## P12782 – Phosphoglycerate kinase, chloroplastic in Triticum aestivum

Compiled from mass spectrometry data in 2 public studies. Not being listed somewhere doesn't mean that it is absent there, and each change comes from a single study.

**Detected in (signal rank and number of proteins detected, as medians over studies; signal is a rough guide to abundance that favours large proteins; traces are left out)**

  leaf [rank 4 of 140 (1 study)]
  sub-aleurone [rank 460 of 710 (1 study)]
  aleurone [rank 520 of 810 (1 study)]
  endosperm transfer cells [rank 610 of 900 (1 study)]